**calu, Calumenin in Xenopus tropicalis**

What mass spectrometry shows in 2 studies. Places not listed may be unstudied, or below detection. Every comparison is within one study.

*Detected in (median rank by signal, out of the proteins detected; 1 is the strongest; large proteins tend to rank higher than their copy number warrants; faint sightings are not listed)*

back skin [no. 730 of 2100 (1 study)]
toe tip [no. 840 of 2300 (1 study)]
toe tip with claw [no. 1200 of 2100 (1 study)]
embryo [no. 1300 of 1900 (1 study)]

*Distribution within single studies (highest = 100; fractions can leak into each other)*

back skin 100, toe tip 82, toe tip with claw 43

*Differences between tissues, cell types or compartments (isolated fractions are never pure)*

Xenopus tropicalis; clawed inner toe tips vs back skin: 2x lower (n=3)